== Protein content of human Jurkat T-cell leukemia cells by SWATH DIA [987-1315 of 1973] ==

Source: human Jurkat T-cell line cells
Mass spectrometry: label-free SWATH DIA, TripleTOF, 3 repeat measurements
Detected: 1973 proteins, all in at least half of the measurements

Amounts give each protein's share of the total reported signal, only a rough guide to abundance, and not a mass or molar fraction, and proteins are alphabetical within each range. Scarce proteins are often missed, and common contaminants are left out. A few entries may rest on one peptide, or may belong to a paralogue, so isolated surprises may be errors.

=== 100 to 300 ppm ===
gene_name	protein_id	description
ABCE1	P61221	ATP-binding cassette sub-family E member 1
ABCF1	Q8NE71	ATP-binding cassette sub-family F member 1
ACLY	P53396	ATP-citrate synthase
ACTR3	P61158	Actin-related protein 3
ADRM1	Q16186	Proteasomal ubiquitin receptor ADRM1
AKAP8	O43823	A-kinase anchor protein 8
ALDOC	P09972	Fructose-bisphosphate aldolase C
ANAPC1	Q9H1A4	Anaphase-promoting complex subunit 1
AP2B1	P63010	AP-2 complex subunit beta
APOL2	Q9BQE5	Apolipoprotein L2
ARHGEF7	Q14155	Rho guanine nucleotide exchange factor 7
ARMC10	Q8N2F6	Armadillo repeat-containing protein 10
ASRGL1	Q7L266	Isoaspartyl peptidase/L-asparaginase
ATP6V1E1	P36543	V-type proton ATPase subunit E 1
BAG2	O95816	BAG family molecular chaperone regulator 2
BCL11B	Q9C0K0	B-cell lymphoma/leukemia 11B
C1QBP	Q07021	Complement component 1 Q subcomponent-binding protein, mitochondrial
CCDC12	Q8WUD4	Coiled-coil domain-containing protein 12
CDCA8	Q53HL2	Borealin
CELF2	O95319	CUGBP Elav-like family member 2
CNBP	P62633	CCHC-type zinc finger nucleic acid binding protein
CNN2	Q99439	Calponin-2
COMT	P21964	Catechol O-methyltransferase
CORO7	P57737	Coronin-7
COTL1	Q14019	Coactosin-like protein
CYCS	P99999	Cytochrome c
CZIB	Q9NWV4	CXXC motif containing zinc binding protein
DCTN3	O75935	Dynactin subunit 3
DDX6	P26196	Probable ATP-dependent RNA helicase DDX6
DIMT1	Q9UNQ2	Dimethyladenosine transferase
EIF4B	P23588	Eukaryotic translation initiation factor 4B
ERAP1	Q9NZ08	Endoplasmic reticulum aminopeptidase 1
ETF1	P62495	Eukaryotic peptide chain release factor subunit 1
FRG1	Q14331	Protein FRG1
FUBP3	Q96I24	Far upstream element-binding protein 3
GBP1	P32455	Guanylate-binding protein 1
GNAS	Q5JWF2	Guanine nucleotide-binding protein G(s) subunit alpha isoforms XLas
GSS	P48637	Glutathione synthetase
H1-0	P07305	Histone H1.0
HADHA	P40939	Trifunctional enzyme subunit alpha, mitochondrial
HARS1	P12081	Histidine--tRNA ligase, cytoplasmic
HLA-C	P10321	HLA class I histocompatibility antigen, C alpha chain
HYOU1	Q9Y4L1	Hypoxia up-regulated protein 1
IKZF1	Q13422	DNA-binding protein Ikaros
INTS7	Q9NVH2	Integrator complex subunit 7
LSM7	Q9UK45	U6 snRNA-associated Sm-like protein LSm7
MAGT1	Q9H0U3	Dolichyl-diphosphooligosaccharide--protein glycosyltransferase subunit MAGT1
MAP1A	P78559	Microtubule-associated protein 1A
MAX	P61244	Protein max
MVB12A	Q96EY5	Multivesicular body subunit 12A
MYL6	P60660	Myosin light polypeptide 6
MYO18A	Q92614	Unconventional myosin-XVIIIa
NCKAP1L	P55160	Nck-associated protein 1-like
NDUFB4	O95168	NADH dehydrogenase [ubiquinone] 1 beta subcomplex subunit 4
NHERF2	Q15599	Na(+)/H(+) exchange regulatory cofactor NHE-RF2
NIFK	Q9BYG3	MKI67 FHA domain-interacting nucleolar phosphoprotein
NOP53	Q9NZM5	Ribosome biogenesis protein NOP53
NUDT5	Q9UKK9	ADP-sugar pyrophosphatase
PDE12	Q6L8Q7	2',5'-phosphodiesterase 12
PDLIM1	O00151	PDZ and LIM domain protein 1
PDXP	Q96GD0	Chronophin
PGLS	O95336	6-phosphogluconolactonase
PPP1CB	P62140	Serine/threonine-protein phosphatase PP1-beta catalytic subunit
PPP1R2	P41236	Protein phosphatase inhibitor 2
PPT1	P50897	Palmitoyl-protein thioesterase 1
PSMC4	P43686	26S proteasome regulatory subunit 6B
RAB5C	P51148	Ras-related protein Rab-5C
RBM10	P98175	RNA-binding protein 10
RDH11	Q8TC12	Retinol dehydrogenase 11
RFC5	P40937	Replication factor C subunit 5
RGS10	O43665	Regulator of G-protein signaling 10
RMDN1	Q96DB5	Regulator of microtubule dynamics protein 1
RP2	O75695	Protein XRP2
RRP1B	Q14684	Ribosomal RNA processing protein 1 homolog B
RUNX1	Q01196	Runt-related transcription factor 1
SCCPDH	Q8NBX0	Saccharopine dehydrogenase-like oxidoreductase
SEC23B	Q15437	Protein transport protein Sec23B
SERPINB8	P50452	Serpin B8
SH3BGRL3	Q9H299	SH3 domain-binding glutamic acid-rich-like protein 3
SKIC8	Q9GZS3	Superkiller complex protein 8
SLC25A12	O75746	Electrogenic aspartate/glutamate antiporter SLC25A12, mitochondrial
SLK	Q9H2G2	STE20-like serine/threonine-protein kinase
SMS	P52788	Spermine synthase
SNRPB2	P08579	U2 small nuclear ribonucleoprotein B''
SNRPC	P09234	U1 small nuclear ribonucleoprotein C
SRP72	O76094	Signal recognition particle subunit SRP72
SRSF4	Q08170	Serine/arginine-rich splicing factor 4
STK39	Q9UEW8	STE20/SPS1-related proline-alanine-rich protein kinase
STRBP	Q96SI9	Spermatid perinuclear RNA-binding protein
TRA2A	Q13595	Transformer-2 protein homolog alpha
TXLNG	Q9NUQ3	Gamma-taxilin
UQCRB	P14927	Cytochrome b-c1 complex subunit 7
USO1	O60763	General vesicular transport factor p115
VARS1	P26640	Valine--tRNA ligase
VPS29	Q9UBQ0	Vacuolar protein sorting-associated protein 29
WDR74	Q6RFH5	WD repeat-containing protein 74

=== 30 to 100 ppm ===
gene	protein_id	description
ACAP1	Q15027	Arf-GAP with coiled-coil, ANK repeat and PH domain-containing protein 1
ACTC1	P68032	Actin, alpha cardiac muscle 1
ACY1	Q03154	Aminoacylase-1
ACYP1	P07311	Acylphosphatase-1
ADI1	Q9BV57	Acireductone dioxygenase
AGK	Q53H12	Acylglycerol kinase, mitochondrial
AK3	Q9UIJ7	GTP:AMP phosphotransferase AK3, mitochondrial
ALDH5A1	P51649	Succinate-semialdehyde dehydrogenase, mitochondrial
ANXA5	P08758	Annexin A5
AP1B1	Q10567	AP-1 complex subunit beta-1
AP3M1	Q9Y2T2	AP-3 complex subunit mu-1
ARHGAP15	Q53QZ3	Rho GTPase-activating protein 15
ARMC1	Q9NVT9	Armadillo repeat-containing protein 1
ARRB2	P32121	Beta-arrestin-2
ATP6V1C1	P21283	V-type proton ATPase subunit C 1
ATP6V1H	Q9UI12	V-type proton ATPase subunit H
BAZ1A	Q9NRL2	Bromodomain adjacent to zinc finger domain protein 1A
BCAT2	O15382	Branched-chain-amino-acid aminotransferase, mitochondrial
BCL7A	Q4VC05	B-cell CLL/lymphoma 7 protein family member A
BLVRA	P53004	Biliverdin reductase A
BMS1	Q14692	Ribosome biogenesis protein BMS1 homolog
BOLA2	Q9H3K6	BolA-like protein 2
BPNT1	O95861	3'(2'),5'-bisphosphate nucleotidase 1
BSG	P35613	Basigin
C8orf33	Q9H7E9	UPF0488 protein C8orf33
CAD	P27708	Multifunctional protein CAD
CALCOCO2	Q13137	Calcium-binding and coiled-coil domain-containing protein 2
CAPZA1	P52907	F-actin-capping protein subunit alpha-1
CAPZA2	P47755	F-actin-capping protein subunit alpha-2
CCDC47	Q96A33	PAT complex subunit CCDC47
CCDC86	Q9H6F5	Coiled-coil domain-containing protein 86
CD2AP	Q9Y5K6	CD2-associated protein
CD5	P06127	T-cell surface glycoprotein CD5
CDC40	O60508	Pre-mRNA-processing factor 17
CDC5L	Q99459	Cell division cycle 5-like protein
CDK2	P24941	Cyclin-dependent kinase 2
CDK5RAP3	Q96JB5	CDK5 regulatory subunit-associated protein 3
CDKN2AIP	Q9NXV6	CDKN2A-interacting protein
CHCHD2	Q9Y6H1	Coiled-coil-helix-coiled-coil-helix domain-containing protein 2
CHMP4A	Q9BY43	Charged multivesicular body protein 4a
CHMP5	Q9NZZ3	Charged multivesicular body protein 5
CLPX	O76031	ATP-dependent clpX-like chaperone, mitochondrial
CMBL	Q96DG6	Carboxymethylenebutenolidase homolog
COPB2	P35606	Coatomer subunit beta'
COPG1	Q9Y678	Coatomer subunit gamma-1
CPNE1	Q99829	Copine-1
DARS1	P14868	Aspartate--tRNA ligase, cytoplasmic
DCAF7	P61962	DDB1- and CUL4-associated factor 7
DCP1A	Q9NPI6	mRNA-decapping enzyme 1A
DCTN2	Q13561	Dynactin subunit 2
DCUN1D1	Q96GG9	DCN1-like protein 1
DDX19A	Q9NUU7	ATP-dependent RNA helicase DDX19A
DECR1	Q16698	2,4-dienoyl-CoA reductase [(3E)-enoyl-CoA-producing], mitochondrial
DHFR	P00374	Dihydrofolate reductase
DHPS	P49366	Deoxyhypusine synthase
DIS3	Q9Y2L1	Exosome complex exonuclease RRP44
DNAJC17	Q9NVM6	DnaJ homolog subfamily C member 17
DNAJC19	Q96DA6	Mitochondrial import inner membrane translocase subunit TIM14
DNM2	P50570	Dynamin-2
DPM1	O60762	Dolichol-phosphate mannosyltransferase subunit 1
DYNC1H1	Q14204	Cytoplasmic dynein 1 heavy chain 1
EBNA1BP2	Q99848	Probable rRNA-processing protein EBP2
EIF2A	Q9BY44	Eukaryotic translation initiation factor 2A
EIF6	P56537	Eukaryotic translation initiation factor 6
ELP1	O95163	Elongator complex protein 1
EPN1	Q9Y6I3	Epsin-1
EPS15L1	Q9UBC2	Epidermal growth factor receptor substrate 15-like 1
ERGIC1	Q969X5	Endoplasmic reticulum-Golgi intermediate compartment protein 1
FANCI	Q9NVI1	Fanconi anemia group I protein
FERMT3	Q86UX7	Fermitin family homolog 3
FIS1	Q9Y3D6	Mitochondrial fission 1 protein
FNBP4	Q8N3X1	Formin-binding protein 4
FOXK2	Q01167	Forkhead box protein K2
GABPA	Q06546	GA-binding protein alpha chain
GCDH	Q92947	Glutaryl-CoA dehydrogenase, mitochondrial
GFM1	Q96RP9	Elongation factor G, mitochondrial
GGA1	Q9UJY5	ADP-ribosylation factor-binding protein GGA1
GHITM	Q9H3K2	Growth hormone-inducible transmembrane protein
GID8	Q9NWU2	Glucose-induced degradation protein 8 homolog
GLIPR2	Q9H4G4	Golgi-associated plant pathogenesis-related protein 1
GNAQ	P50148	Guanine nucleotide-binding protein G(q) subunit alpha
GPS1	Q13098	COP9 signalosome complex subunit 1
GTF2A1	P52655	Transcription initiation factor IIA subunit 1
GTF2I	P78347	General transcription factor II-I
HAX1	O00165	HCLS1-associated protein X-1
HDHD5	Q9BXW7	Haloacid dehalogenase-like hydrolase domain-containing 5
HEATR3	Q7Z4Q2	HEAT repeat-containing protein 3
HMBS	P08397	Porphobilinogen deaminase
HNRNPH3	P31942	Heterogeneous nuclear ribonucleoprotein H3
HSPA13	P48723	Heat shock 70 kDa protein 13
HSPH1	Q92598	Heat shock protein 105 kDa
IGF2BP1	Q9NZI8	Insulin-like growth factor 2 mRNA-binding protein 1
IKZF2	Q9UKS7	Zinc finger protein Helios
KIF11	P52732	Kinesin-like protein KIF11
KPNA4	O00629	Importin subunit alpha-3
KRI1	Q8N9T8	Protein KRI1 homolog
LAMP1	P11279	Lysosome-associated membrane glycoprotein 1
LDB1	Q86U70	LIM domain-binding protein 1
LONP1	P36776	Lon protease homolog, mitochondrial
LUC7L	Q9NQ29	Putative RNA-binding protein Luc7-like 1
LYAR	Q9NX58	Cell growth-regulating nucleolar protein
LYRM7	Q5U5X0	Complex III assembly factor LYRM7
MAD2L1	Q13257	Mitotic spindle assembly checkpoint protein MAD2A
MCMBP	Q9BTE3	Mini-chromosome maintenance complex-binding protein
MPHOSPH10	O00566	U3 small nucleolar ribonucleoprotein protein MPP10
MPHOSPH6	Q99547	M-phase phosphoprotein 6
MRPL1	Q9BYD6	Large ribosomal subunit protein uL1m
MRPL12	P52815	Large ribosomal subunit protein bL12m
MRPS22	P82650	Small ribosomal subunit protein mS22
MRPS23	Q9Y3D9	Small ribosomal subunit protein mS23
MRPS33	Q9Y291	Small ribosomal subunit protein mS33
MTHFD1L	Q6UB35	Monofunctional C1-tetrahydrofolate synthase, mitochondrial
MYDGF	Q969H8	Myeloid-derived growth factor
NAA10	P41227	N-alpha-acetyltransferase 10
NCAPH	Q15003	Condensin complex subunit 2
NCOA5	Q9HCD5	Nuclear receptor coactivator 5
NDUFA10	O95299	NADH dehydrogenase [ubiquinone] 1 alpha subcomplex subunit 10, mitochondrial
NDUFA7	O95182	NADH dehydrogenase [ubiquinone] 1 alpha subcomplex subunit 7
NDUFB3	O43676	NADH dehydrogenase [ubiquinone] 1 beta subcomplex subunit 3
NDUFS1	P28331	NADH-ubiquinone oxidoreductase 75 kDa subunit, mitochondrial
NDUFS6	O75380	NADH dehydrogenase [ubiquinone] iron-sulfur protein 6, mitochondrial
NDUFV2	P19404	NADH dehydrogenase [ubiquinone] flavoprotein 2, mitochondrial
NOL7	Q9UMY1	U3 small nucleolar RNA-associated protein NOL7
NPC2	P61916	NPC intracellular cholesterol transporter 2
NSF	P46459	Vesicle-fusing ATPase
NSUN2	Q08J23	RNA cytosine C(5)-methyltransferase NSUN2
NT5DC1	Q5TFE4	5'-nucleotidase domain-containing protein 1
NUDCD2	Q8WVJ2	NudC domain-containing protein 2
NUDT1	P36639	Oxidized purine nucleoside triphosphate hydrolase
NUP153	P49790	Nuclear pore complex protein Nup153
NUSAP1	Q9BXS6	Nucleolar and spindle-associated protein 1
NXF1	Q9UBU9	Nuclear RNA export factor 1
OCIAD2	Q56VL3	OCIA domain-containing protein 2
OPA1	O60313	Dynamin-like GTPase OPA1, mitochondrial
ORC6	Q9Y5N6	Origin recognition complex subunit 6
OSBP	P22059	Oxysterol-binding protein 1
OTUD6B	Q8N6M0	Deubiquitinase OTUD6B
PAFAH1B2	P68402	Platelet-activating factor acetylhydrolase IB subunit alpha2
PAPSS1	O43252	Bifunctional 3'-phosphoadenosine 5'-phosphosulfate synthase 1
PARVG	Q9HBI0	Gamma-parvin
PDCD5	O14737	Programmed cell death protein 5
PDLIM5	Q96HC4	PDZ and LIM domain protein 5
PELO	Q9BRX2	Protein pelota homolog
PEX14	O75381	Peroxisomal membrane protein PEX14
PFDN1	O60925	Prefoldin subunit 1
PFDN6	O15212	Prefoldin subunit 6
PFN2	P35080	Profilin-2
PHF14	O94880	PHD finger protein 14
PLRG1	O43660	Pleiotropic regulator 1
PMPCB	O75439	Mitochondrial-processing peptidase subunit beta
PNKP	Q96T60	Bifunctional polynucleotide phosphatase/kinase
PNN	Q9H307	Pinin
POLA2	Q14181	DNA polymerase alpha subunit B
PPP1R12A	O14974	Protein phosphatase 1 regulatory subunit 12A
PPP1R8	Q12972	Nuclear inhibitor of protein phosphatase 1
PRCP	P42785	Lysosomal Pro-X carboxypeptidase
PRKAA1	Q13131	5'-AMP-activated protein kinase catalytic subunit alpha-1
PRKRA	O75569	Interferon-inducible double-stranded RNA-dependent protein kinase activator A
PRPF31	Q8WWY3	U4/U6 small nuclear ribonucleoprotein Prp31
PRPS2	P11908	Ribose-phosphate pyrophosphokinase 2
PSMC6	P62333	26S proteasome regulatory subunit 10B
PSMD11	O00231	26S proteasome non-ATPase regulatory subunit 11
PSMD3	O43242	26S proteasome non-ATPase regulatory subunit 3
PURA	Q00577	Transcriptional activator protein Pur-alpha
RAB21	Q9UL25	Ras-related protein Rab-21
RALA	P11233	Ras-related protein Ral-A
RANBP2	P49792	E3 SUMO-protein ligase RanBP2
RANBP3	Q9H6Z4	Ran-binding protein 3
RAP1B	P61224	Ras-related protein Rap-1b
RCC1	P18754	Regulator of chromosome condensation
RCN2	Q14257	Reticulocalbin-2
RCOR1	Q9UKL0	REST corepressor 1
RDX	P35241	Radixin
RFC1	P35251	Replication factor C subunit 1
RFK	Q969G6	Riboflavin kinase
RHOC	P08134	Rho-related GTP-binding protein RhoC
RNGTT	O60942	mRNA-capping enzyme
RPP30	P78346	Ribonuclease P protein subunit p30
RPS4Y1	P22090	Small ribosomal subunit protein eS4, Y isoform 1
RPS9	P46781	Small ribosomal subunit protein uS4
SACM1L	Q9NTJ5	Phosphatidylinositol-3-phosphatase SAC1
SARS2	Q9NP81	Serine--tRNA ligase, mitochondrial
SCAF4	O95104	SR-related and CTD-associated factor 4
SCAMP1	O15126	Secretory carrier-associated membrane protein 1
SCAMP3	O14828	Secretory carrier-associated membrane protein 3
SDAD1	Q9NVU7	Protein SDA1 homolog
SDE2	Q6IQ49	Splicing regulator SDE2
SDF2L1	Q9HCN8	Stromal cell-derived factor 2-like protein 1
SEC24C	P53992	Protein transport protein Sec24C
SELENOH	Q8IZQ5	Selenoprotein H
SF3B6	Q9Y3B4	Splicing factor 3B subunit 6
SGTA	O43765	Small glutamine-rich tetratricopeptide repeat-containing protein alpha
SHMT1	P34896	Serine hydroxymethyltransferase, cytosolic
SLC16A1	P53985	Monocarboxylate transporter 1
SMAD2	Q15796	Mothers against decapentaplegic homolog 2
SMAP1	Q8IYB5	Stromal membrane-associated protein 1
SMARCB1	Q12824	SWI/SNF-related matrix-associated actin-dependent regulator of chromatin subfamily B member 1
SMARCD1	Q96GM5	SWI/SNF-related matrix-associated actin-dependent regulator of chromatin subfamily D member 1
SMU1	Q2TAY7	WD40 repeat-containing protein SMU1
SNF8	Q96H20	Vacuolar-sorting protein SNF8
SNRNP200	O75643	U5 small nuclear ribonucleoprotein 200 kDa helicase
SNRNP27	Q8WVK2	U4/U6.U5 small nuclear ribonucleoprotein 27 kDa protein
SNRPB	P14678	Small nuclear ribonucleoprotein-associated proteins B and B'
SOAT1	P35610	Sterol O-acyltransferase 1
SRSF11	Q05519	Serine/arginine-rich splicing factor 11
STRN	O43815	Striatin
SUPT4H1	P63272	Transcription elongation factor SPT4
SUPT6H	Q7KZ85	Transcription elongation factor SPT6
TFG	Q92734	Protein TFG
THOC5	Q13769	THO complex subunit 5
THUMPD3	Q9BV44	tRNA (guanine(6)-N(2))-methyltransferase THUMP3
TNPO1	Q92973	Transportin-1
TRAP1	Q12931	Heat shock protein 75 kDa, mitochondrial
TRMT6	Q9UJA5	tRNA (adenine(58)-N(1))-methyltransferase non-catalytic subunit TRM6
TRUB1	Q8WWH5	Pseudouridylate synthase TRUB1
TSFM	P43897	Elongation factor Ts, mitochondrial
TSPYL5	Q86VY4	Testis-specific Y-encoded-like protein 5
TSR1	Q2NL82	Pre-rRNA-processing protein TSR1 homolog
TXLNA	P40222	Alpha-taxilin
TXNDC9	O14530	Thioredoxin domain-containing protein 9
U2SURP	O15042	U2 snRNP-associated SURP motif-containing protein
UBA2	Q9UBT2	SUMO-activating enzyme subunit 2
UBE2K	P61086	Ubiquitin-conjugating enzyme E2 K
UQCR10	Q9UDW1	Cytochrome b-c1 complex subunit 9
USP11	P51784	Ubiquitin carboxyl-terminal hydrolase 11
WDR5	P61964	WD repeat-containing protein 5
WEE1	P30291	Wee1-like protein kinase
XPO5	Q9HAV4	Exportin-5
YARS2	Q9Y2Z4	Tyrosine--tRNA ligase, mitochondrial
ZC3H14	Q6PJT7	Zinc finger CCCH domain-containing protein 14
ZFP91	Q96JP5	E3 ubiquitin-protein ligase ZFP91
ZNF24	P17028	Zinc finger protein 24
ZNHIT2	Q9UHR6	Zinc finger HIT domain-containing protein 2